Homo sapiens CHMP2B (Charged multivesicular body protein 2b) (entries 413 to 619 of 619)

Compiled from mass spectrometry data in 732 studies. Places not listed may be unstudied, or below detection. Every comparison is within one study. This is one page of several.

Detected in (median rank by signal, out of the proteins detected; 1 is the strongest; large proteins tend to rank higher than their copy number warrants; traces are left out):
  Hep3B2.1-7 cells — rank 4000 of 6600 (1 study)
  cerebral organoids — rank 4300 of 7500 (3 studies, 1600 to 4700)
  HEL cells — rank 3600 of 5500 (1 study)
  PEO1 cells — rank 3900 of 6300 (1 study)
  bronchial epithelial cells (Homo sapiens with Severe acute respiratory syndrome coronavirus 2) — rank 3600 of 5400 (1 study)
  anterior lens capsule — rank 3600 of 5500 (1 study)
  iPSC-derived neural cells — rank 4600 of 8300 (1 study)
  1321N1 cells — rank 5200 of 11000 (1 study)
  NB4 cells — rank 3900 of 6000 (1 study)
  jejunal enteroids — rank 4100 of 6700 (1 study)
  fibroblasts (Homo sapiens with Human betaherpesvirus 5) — rank 4200 of 6900 (1 study)
  U-87 MG cells — rank 4600 of 7900 (2 studies, 4000 to 5300)
  induced hepatocytes — rank 4000 of 5900 (1 study)
  T24 cells — rank 4000 of 5700 (3 studies, 630 to 4800)
  skin tumor — rank 4200 of 6500 (1 study)
  PLB-985 cells — rank 4000 of 5900 (1 study)
  GSC456 glioblastoma stem cells — rank 4400 of 7000 (1 study)
  NCI-H929 cells — rank 4900 of 8500 (1 study)
  GAMG cells — rank 4600 of 7400 (1 study)
  liver sinusoidal endothelial cells — rank 4500 of 6800 (1 study)
  jejunal enterocytes — rank 4300 of 6200 (1 study)
  cardiac organoids — rank 4400 of 6600 (1 study)
  MEL202 R625G-DEG cells — rank 4900 of 7900 (1 study)
  placenta barrier model — rank 4600 of 7000 (1 study)
  hESC-derived organoids — rank 4700 of 7200 (1 study)
  cancer-associated fibroblasts — rank 4500 of 6700 (2 studies, 4200 to 4900)
  iPSC-derived cardiac cells — rank 4600 of 6800 (1 study)
  MOLM-13 cells — rank 4900 of 7600 (2 studies, 3500 to 6200)
  cultured breast cell line — rank 4600 of 6900 (1 study)
  renal proximal tubular epithelial cells — rank 4900 of 7500 (1 study)
  renal proximal tubular epithelial cells (Homo sapiens with BK polyomavirus) — rank 4900 of 7500 (1 study)
  LNCaP AI cells — rank 4700 of 6700 (1 study)
  OV231 cells — rank 4900 of 7200 (1 study)
  lentoid bodies — rank 5700 of 8700 (1 study)

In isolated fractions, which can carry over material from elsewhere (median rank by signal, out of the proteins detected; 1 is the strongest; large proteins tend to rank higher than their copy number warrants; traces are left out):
  Caco-2 cells, extracellular vesicles — rank 29 of 1700 (1 study)
  endothelial cell-pericyte junctions, cell-cell junctions — rank 88 of 630 (1 study)
  urine, extracellular vesicles — rank 140 of 1100 (9 studies, middle half 98 to 150)
  MCF10A cells, extracellular vesicles — rank 230 of 1500 (2 studies, 210 to 250)
  HEK293T cells, extracellular vesicles — rank 310 of 2300 (4 studies, 220 to 740)
  LoVo cells, extracellular vesicles — rank 320 of 2000 (1 study)
  nasal epithelial cells, mucus — rank 470 of 4000 (1 study)
  ARPE-19 cells, extracellular vesicles — rank 330 of 1700 (1 study)
  HIPEC cells, extracellular vesicles — rank 430 of 2200 (1 study)
  HT-29 cells, extracellular vesicles — rank 440 of 2300 (1 study)
  HEK293T cells, lysosomes — rank 500 of 2700 (1 study)
  stomach, ultrafiltrate below 10 kDa — rank 420 of 1700 (1 study)
  amniotic fluid, extracellular vesicles — rank 640 of 3400 (3 studies, 410 to 900)
  HIPEC cells, extracellular vesicles (Homo sapiens with Human betaherpesvirus 5) — rank 530 of 2300 (1 study)
  bronchial epithelial cells, mucus — rank 750 of 4000 (1 study)
  C91/PL cells, virions (Homo sapiens with Human T-lymphotropic virus 1) — rank 540 of 2100 (1 study)
  SW480 cells, extracellular vesicles — rank 540 of 2000 (1 study)
  seminal plasma, extracellular vesicles — rank 580 of 2200 (1 study)
  COLO 205 cells, extracellular vesicles — rank 610 of 2100 (1 study)
  KM12L4a cells, culture medium — rank 800 of 2700 (1 study)
  hippocampus, lysis buffer extract — rank 1000 of 4300 (1 study)
  MDA-MB-231 cells, membranes — rank 1000 of 4300 (1 study)
  Jurkat cells, extracellular vesicles — rank 1100 of 4600 (1 study)
  HBEC34-KT cells, culture medium — rank 1200 of 5000 (1 study)
  PC-3 cells, membranes — rank 1300 of 4600 (1 study)
  A549 cells, late endosomes (Homo sapiens with Influenza A virus) — rank 1700 of 7200 (1 study)
  metastatic melanoma tissue, extracellular vesicles — rank 1600 of 6000 (1 study)
  IMR-90 cells, soluble fraction — rank 1900 of 7100 (1 study)
  foreskin fibroblasts, cytoplasm — rank 1700 of 5900 (1 study)
  HEK293F cells, cytoplasm — rank 1700 of 5700 (1 study)
  HEK293 cells, mitochondria — rank 1900 of 7000 (2 studies, 1700 to 2100)
  engineered vascular tissue, ECM-enriched extract (guanidine) — rank 2200 of 7800 (1 study)

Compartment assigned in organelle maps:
  cytoplasm — MRC-5 cells, fibroblasts, liver
  endoplasmic reticulum (UniProt gives cytoplasm and cytosol) — MRC-5 cells, fibroblasts

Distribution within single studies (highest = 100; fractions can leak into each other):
  MCF7 cells 100, HCC1954 cells 93, LCC2 cells 87, BT-549 cells 85, down to HCC70 cells 56
  MCF7 cells 100, SUM149PT cells 97, HCC1419 cells 92, T47D cells 83, down to CAL-51 cells 51
  SET-2 cells 100, KG-1a cells 95, U-937 cells 85, PL-21 cells 66, down to HL-60 cells 26
  SK-MEL-3 cells 100, G-361 cells 78, SK-MEL-1 cells 63, SH-4 cells 63, down to RPMI-7951 cells 27
  HEK293T cells 100, Jurkat cells 42, CAL-33 cells 41, SK-N-AS cells 34
  HEK293T cells 100, HCT116 cells 64, RPE1 cells 56, U2OS cells 52
  HuH-1 cells 100, Huh7 cells 88, Hep3B cells 82, PLC/PRF/5 cells 81, down to HepG2 cells 25
  LPS141 cells 100, MCF7 cells 87, SK-MEL-2 cells 81, BLM cells 73, down to K562 cells 34
  SW1990 cells 100, Panc 10.05 cells 50, AsPC-1 cells 26, HPAC cells 13, down to MIA PaCa-2 cells 6
  PH5CH-LTm cells 100, PH5CM-LTb1 cells 94, HuH-1 cells 87, Huh7 cells 76, down to HepG2 cells 21
  pancreatic stellate cells 100, PANC-1 and stellate cell co-culture 33, PANC-1 cells 24
  JHOC-5 cells 100, ES-2 cells 98, A2780 cells 67, CaOV3 cells 66, down to OVSAHO cells 35
  fractions of MDA-MB-231 cells: small extracellular vesicles 100, large extracellular vesicles 70, motile vesicles 47, blebbisomes 38

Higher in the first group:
  human 22Rv1 prostate cancer cells; PeS-9 (4 µM, 48 h) vs DMSO vehicle: 2.1× (n=3)
  human A1847 ovarian cancer cells; dBET6-resistant vs parental: 3.4× (n=4)
  human A1847 ovarian cancer cells; thalidomide-degrader-resistant vs parental: 3.2× (n=4)
  extracellular vesicles isolated from human amniotic fluid; term vs second trimester gestation: 3× (n=6)
  human BT-549 breast cancer cells vs human MCF-10A breast epithelial cells; BT-549 triple-negative breast cancer cells vs non-tumorigenic MCF-10A cells: 1.9× (n=9)
  human Calu-3 cells; SARS-CoV-2 infection (24 h) vs mock: 1.3× (n=3)
  extracellular vesicles isolated from the interstitium of human colon tissue; colon tumour vs non-tumour mucosa: 2.4× (n=10)
  differentiated epithelial cells of human colon organoids grown in vitro vs stem cells of human colon organoids grown in vitro; differentiated cells vs stem cells: 1.6× (n=3)
  microdissected parenchymal regions of pancreas from pancreatic ductal adenocarcinoma patients; neoplastic parenchyma vs histologically healthy acinar parenchyma: 2.1× (n=9)
  human foreskin fibroblasts (HFF); 10 uM niclosamide vs DMSO: quantified only in Niclosamide 10 (n=3, technical repeats)
  patient-derived GNS166 glioma stem cells cultured as adherent neural stem cell cultures; 5 µM FRB44 vs untreated: 1.6× (n=4)
  patient-derived GNS166 glioma stem cells cultured as adherent neural stem cell cultures; 5 µM FRB56 vs untreated: 1.9× (n=4)
  human HaCaT keratinocytes; high-irradiance blue light vs dark control: quantified only in blue light (n=3)
  human HCT116 colorectal cancer cells; BRG1 knockout after 8 months vs early time point: 1.4× (n=2)
  human HCT-116 colon cancer cells; CB093 (24 h) vs DMSO: 1.7× (n=4)
  urea-soluble insoluble fraction of human HEK293 cells transfected with huntingtin exon 1 constructs; Httex1 72Q vs Httex1 16Q: 47× (n=3)
  human Hep3B hepatoma cells with endogenous PNPLA3 (HiBiT-tagged); PNPLA3-I148M vs wild-type PNPLA3: 1.3× (n=8)
  human Hep3B hepatoma cells with endogenous PNPLA3 (HiBiT-tagged); PNPLA3-I148M vs wild-type PNPLA3, both treated with oleic acid for 16 h: 1.4× (n=8)
  human HT-1080 fibrosarcoma cells; elesclomol with CuCl2 vs vehicle (DMSO): 1.5× (n=3)
  human Huh7 hepatoma cells; MERS-CoV infection (24 h) vs mock: 1.6× (n=3)
  ileal biopsies from patients with Crohn's disease; ulcer edge vs paired non-involved tissue: 4.8× (n=8)
  human induced pluripotent stem cells 201B7 vs human dermal fibroblasts HDF1388 in culture; iPSC 201B7 vs parental dermal fibroblasts: 1.7× (n=3)
  human KOLF2.1J iPSCs differentiated into neurons in culture; day 7 of neuronal differentiation vs undifferentiated iPSCs: 2.8× (n=5)
  human JMSU1 bladder cancer cells; erdafitinib-resistant vs parental: 1.7× (n=3)
  lysosomes isolated by Lyso-IP from human K562 CRISPRi cells (total lysosomal extract); MYLIP knockdown vs non-targeting control: 2.9× (n=3)
  lysosomes isolated by Lyso-IP from human K562 CRISPRi cells (total lysosomal extract); ATP6V1E1 knockdown vs non-targeting control: 1.7× (n=3)
  human MCF10A cells; TGF-β1 (10 days) vs untreated: 1.4× (n=2)
  human MCF-7 breast cancer cells; FGF2 (24 h) vs control: 2.3× (n=3)
  human MCF-7 breast cancer cells; FGF4 (24 h) vs control: 2.4× (n=3)
  human MDA-MB-231 breast cancer cells; palbociclib (7 days) vs DMSO, serum-free medium for the last 24 h: 1.3× (n=3)
  human MIA PaCa-2 pancreatic cancer cells; JPH203 plus MK-2206 vs JPH203 alone: 1.5× (n=3)
  human NCI-H510 small cell lung cancer cells with doxycycline-inducible ONECUT2; ONECUT2 induction with doxycycline vs uninduced: 1.7× (n=4)
  hSYN1::dTomato-positive cells FACS-sorted from telencephalic organoids grown from human H9 dual reporter stem cells; day 120 vs day 40 in hSYN1::dTomato+ neurons: 1.6× (n=3)
  human OE33 oesophageal adenocarcinoma cells; radioresistant OE33R vs parental radiosensitive OE33P: 1.6× (n=4)
  human pancreatic ductal adenocarcinoma cells; JWJ-01-306 (5 days) vs DMSO: 1.7× (n=3)
  pancreatic cells differentiated in vitro from human embryonic stem cell line HUES8; day 59 duct-like organoids vs day 13 pancreatic progenitors: 1.7× (n=3)
  human PC3 prostate cancer cells vs human RWPE-1 benign prostate epithelial cells; PC3 prostate cancer cells vs benign RWPE-1 cells, both in MEM: 2× (n=3)
  human ReNcell neural stem cells differentiated into neurons; day 3 vs day 0 of neuronal induction, 2D culture: 1.3× (n=2)
  human ReNcell neural stem cells differentiated into neurons; day 8 vs day 0 of neuronal induction, 2D culture: 1.7× (n=2)
  human ReNcell neural stem cells differentiated into neurons; day 18 vs day 0 of neuronal induction, 2D culture: 1.6× (n=2)
  human SH-SY5Y neuroblastoma cells; differentiation for 10 days vs undifferentiated, wild type: 1.9× (n=3)
  human U-2 OS osteosarcoma cells; CPSF6 knockdown vs non-silencing control, both at 37 °C: 1.7× (n=4)
  human U-2 OS osteosarcoma cells; CPSF6 knockdown vs non-silencing control, both at 39 °C: 2.1× (n=4)

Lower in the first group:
  primary B cells isolated from human peripheral blood and cultured; EBV infection (4 days) vs uninfected: 1.5× (n=3)
  primary B cells isolated from human peripheral blood and cultured; EBV infection (7 days) vs uninfected: 1.7× (n=3)
  primary B cells isolated from human peripheral blood and cultured; EBV infection (14 days) vs uninfected: 1.7× (n=3)
  primary B cells isolated from human peripheral blood and cultured; EBV infection (28 days) vs uninfected: 1.8× (n=3)
  human bone marrow-derived mesenchymal stromal cells expanded in culture; adipogenic differentiation (14 days) vs undifferentiated: quantified only in MSC (n=5)
  human cerebral organoids derived from stem cells; day 25 vs day 0 of differentiation: 2.9× (n=4)
  human cerebral organoids derived from stem cells; day 43 vs day 0 of differentiation: 1.7× (n=4)
  adipocytes differentiated in culture from stromal vascular fraction cells of human subcutaneous adipose tissue; rosiglitazone vs solvent control: 1.6× (n=7)
  human DLD-1 colorectal cancer cells; WEHI-092 (10 µM, 6 h) vs DMSO: 1.6× (n=5)
  human DLD-1 colorectal adenocarcinoma cells; WEHI-092 (6 h) vs DMSO: 1.6× (n=5)
  esophageal biopsies from humans; Barrett's esophagus vs normal esophagus: 1.9× (n=5)
  human HEK293T cells; chronic heat stress 39 °C for 4 days vs 37 °C, wild type: 1.8× (n=3)
  human HEK293T cells; chronic heat stress 39 °C for 4 days vs 37 °C, Hsp90α knockout: 1.6× (n=3)
  human HEK293T cells; chronic heat stress 39 °C for 4 days vs 37 °C, Hsp90β knockout: 1.5× (n=3)
  human HEK293T cells; ATP5PD knockout vs wild type: 1.6× (n=3)
  human imBMEP-A immortalized bone marrow erythroid progenitor cells; day 7 vs day 0 of differentiation: 2.2× (n=8)
  human iPSC-derived NGN2-induced glutamatergic neurons; differentiation time point 10 vs time point 1: 2.5× (n=2)
  H9 human embryonic stem cells differentiating into induced neurons by NGN2 induction; day 2 vs day 0 of neuronal differentiation: 1.7× (n=2)
  H9 human embryonic stem cells differentiating into induced neurons by NGN2 induction; day 4 vs day 0 of neuronal differentiation: 2.8× (n=2)
  H9 human embryonic stem cells differentiating into induced neurons by NGN2 induction; day 6 vs day 0 of neuronal differentiation: 3× (n=2)
  H9 human embryonic stem cells differentiating into induced neurons by NGN2 induction; day 8 vs day 0 of neuronal differentiation: 3.2× (n=2); this study has 2 more such comparisons
  infrarenal abdominal aorta tissue from human adults; aneurysm tissue without thrombus vs control aorta: 2.8× (n=5)
  small extracellular vesicles from the supernatant of human iPSC-derived astrocytes; JC polyomavirus infection (day 28) vs mock infection: 1.9× (n=4)
  small extracellular vesicles from the supernatant of human iPSC-derived astrocytes; TNFα and IL-1β stimulation (14 days) vs unstimulated: 2.1× (n=5)
  human KOLF2.1J iPSCs differentiated into neurons in culture; day 3 of neuronal differentiation vs undifferentiated iPSCs: 3× (n=5)
  human NGN3-inducible iPSC-derived neurons (NGN3m line) differentiated in culture; day 3 vs day 0 of doxycycline-induced NGN3 differentiation: 1.8× (n=3)
  human NGN3-inducible iPSC-derived neurons (NGN3m line) differentiated in culture; day 5 vs day 0 of doxycycline-induced NGN3 differentiation: quantified only in Day 0 (n=3)
  human Ff-I01 iPSCs differentiated into hepatocyte-like cells in 2D culture; day 7 of differentiation vs day 0 iPSCs: 1.9× (n=3)
  human Ff-I01 iPSCs differentiated into hepatocyte-like cells in 2D culture; day 9 of differentiation vs day 0 iPSCs: 2.3× (n=3)
  human Ff-I01 iPSCs differentiated into hepatocyte-like cells in 2D culture; day 11 of differentiation vs day 0 iPSCs: 2.6× (n=3)
  human Ff-I01 iPSCs differentiated into hepatocyte-like cells in 2D culture; day 13 of differentiation vs day 0 iPSCs: 2.6× (n=3)
  human Ff-I01 iPSCs differentiated into hepatocyte-like cells in 2D culture; day 17 of differentiation vs day 0 iPSCs: 3.5× (n=2)
  human KM-12 colorectal cancer cells; 100 nM CG-428 (2 h) vs DMSO: 1.7× (n=3)
  human MDA-MB-231 triple-negative breast cancer cells; cisplatin-resistant vs cisplatin-sensitive: 1.7× (n=3)
  human MDA-MB-231 breast cancer cells; FT709 (10 µM, 24 h) vs DMSO: 1.8× (n=4)
  human MiaPaCa-2 pancreatic cancer cells; FT709 (10 µM, 24 h) vs DMSO: 1.7× (n=6)
  human MiaPaCa-2 pancreatic cancer cells; WEHI-092 (10 µM, 24 h) vs DMSO: 1.7× (n=5)
  human iPSC-derived patterned motor neurons; differentiation time point 10 vs time point 1: 3.2× (n=2)
  human PaTu-8902 pancreatic cancer cells; 500 nM brequinar (7 days) vs DMSO: 1.5× (n=3)
  full-thickness skin biopsies from leg wounds of healthy older adults; 2 days after wounding vs 1 day after wounding: 1.6× (n=14)
  human SK-N-BE2 neuroblastoma cells expressing Cas9; MPP8 knockout vs non-targeting control: quantified only in NTC control (n=3)
  human pluripotent stem cells differentiating into cerebral organoids; 4 days vs 0 min of differentiation: 1.5× (n=4)
  human pluripotent stem cells differentiating into cerebral organoids; 8 days vs 0 min of differentiation: 1.7× (n=4)
  human U251 glioblastoma cells under continuous temozolomide treatment; temozolomide for 3 days vs untreated: 1.6× (n=5)
  human U251 glioblastoma cells under continuous temozolomide treatment; temozolomide for 6 days vs untreated: 1.5× (n=5)
  human U-2 OS osteosarcoma cells; 32 °C vs 37 °C in CPSF6 knockdown cells: 1.7× (n=4)
  urine of people in living kidney transplantation; recipients 4 weeks after transplantation vs donors before transplantation: 1.8× (n=23)

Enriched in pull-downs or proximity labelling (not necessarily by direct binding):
  streptavidin pull-downs from human 16HBE bronchial epithelial cells; CAR-BirA BioID vs control construct: 8× (n=4)
  co-immunoprecipitations from human A549-ACE2 cells; anti-SND1 pull-down vs IgG, uninfected cells: 3.2× (n=2)
  co-immunoprecipitations from human A549-ACE2 cells; anti-SND1 pull-down vs IgG, SARS-CoV-2 infected cells: 3.5× (n=2)
  streptavidin pull-downs of biotinylated proteins from cultured human epithelial cells expressing BioID2 constructs; BioID2-CRBN pull-down vs control: 3.1× (n=5)
  streptavidin pull-downs of biotinylated proteins from human Flp-In T-REx 293 cells expressing FLAG-TurboID constructs; FLAG-TurboID-UPF1 vs FLAG-TurboID alone, in wild-type cells: quantified only in UPF1 WT (n=3)
  streptavidin pull-downs of biotinylated proteins from human HEK293 Flp-In T-REx cells carrying BirA*-FLAG-HDLBP; BirA*-FLAG-HDLBP induced (doxycycline) vs uninduced, both with biotin: quantified only in HDLBP BioID (n=2)
  Virotrap particle anti-FLAG pull-downs from human HEK293T cells; PXN full-length pull-down vs eDHFR control: quantified only in PXN full-length (n=3)

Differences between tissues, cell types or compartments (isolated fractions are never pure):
  Homo sapiens A549 cells; late vs early endosomes, infected without amphotericin B: 1.7× higher (n=3)
  Homo sapiens CD4+ T cells; nucleus vs cytosol, resting cells: 3.6× lower (n=3)
  Homo sapiens CD4+ T cells; membrane/organelle fraction vs cytosol, resting cells: 2.4× lower (n=3)
  Homo sapiens HEK293F cells; nuclear fraction vs cytoplasmic fraction: 3.3× lower (n=4)
  human HEK293T cells expressing cleavable epitope-tagged SEC61b; microsomes vs cell lysate: 1.5× lower (n=3)
  Homo sapiens; HepG2 cells vs PH5CH hepatocytes: 2.8× lower (n=3)
  Homo sapiens; HT-29 cells vs iPSCs: 1.4× lower (n=3)
  extracellular vesicles from human MDA-MB-231 breast cancer cells; MoVes vs small EVs: 1.9× lower (n=3)
  human neural stem cells; nucleus vs whole cell input: 1.9× lower (n=4)
  Homo sapiens; hSYN1::dTomato+ neurons vs SOX2::EGFP+ progenitors at day 40: 1.4× lower (n=3)
  Homo sapiens; PC3 vs 22RV1 cells, both vehicle controls in full medium: 1.7× higher (n=2)
  Homo sapiens; RKO cells vs iPSCs: 1.6× lower (n=3)

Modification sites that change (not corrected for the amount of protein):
  K114 acetylation (Q9UQN3): human JJN3 multiple myeloma cells; KANSL2 knockout vs wild type: 1.7× lower (n=4)
  K37 acetylation (Q9UQN3): human HAP1 cells; MS-275 (3 µM, 24 h) vs untreated: 1.3× higher (n=3)
  S187 phosphorylation (Q9UQN3): human A549 cells; HBSS starvation (1 h) vs fed DMEM: 2× lower (n=6)
  S187 phosphorylation (Q9UQN3): human OVCAR5 ovarian cancer cells; cisplatin for 24 h vs untreated, V5-CT45 cells: 1.6× lower (n=4)
  S187 phosphorylation (Q9UQN3): human skin-derived mast cells cultured from skin; SCF (30 min) vs untreated: 2.5× higher (n=3)
  S187 phosphorylation (Q9UQN3): human skin-derived mast cells cultured from foreskin tissue; SCF (30 min) vs untreated: 2.5× higher (n=3)
  S199 phosphorylation (Q9UQN3): human 59M ovarian cancer cells; CT45 siRNA vs control siRNA, carboplatin: 2.2× lower (n=4)
  S199 phosphorylation (Q9UQN3): human DLD-1 cells; 10% serum (10 min) vs untreated: 21× lower (n=4)
  S199 phosphorylation (Q9UQN3): human foreskin fibroblast HFF-1 cells; monkeypox virus infection (24 h) vs mock: 1.7× higher (n=5)
  S199 phosphorylation (Q9UQN3): human OVCAR5 ovarian cancer cells; cisplatin for 24 h vs untreated, V5 control cells: 2.1× lower (n=4)
  S199 phosphorylation (Q9UQN3): human OVCAR5 ovarian cancer cells; cisplatin for 24 h vs untreated, V5-CT45 cells: 2.5× lower (n=4)
  S199 phosphorylation (Q9UQN3): human retinal pigment epithelial cells; okadaic acid vs untreated: 1.3× lower (n=3)
  S199 phosphorylation (Q9UQN3): differentiated human SGBS adipocytes at day 12 vs human SGBS preadipocytes; differentiated adipocytes (solvent) vs preadipocytes: 6.1× lower (n=4)
  S199 phosphorylation (Q9UQN3): human pluripotent stem cells differentiating into cerebral organoids; 4 days vs 0 min of differentiation: 1.5× lower (n=4)
  S199 phosphorylation (Q9UQN3): human pluripotent stem cells differentiating into cerebral organoids; 8 days vs 0 min of differentiation: 1.7× lower (n=4)
  S199 phosphorylation (Q9UQN3): human U251 glioblastoma cells; 10 µM L41 (72 h) vs untreated: 1.7× lower (n=4)
  S79 phosphorylation (Q9UQN3): human BL-2 Burkitt lymphoma cells; 30 min anti-IgM stimulation vs unstimulated, both with DMSO solvent: 1.4× higher (n=2)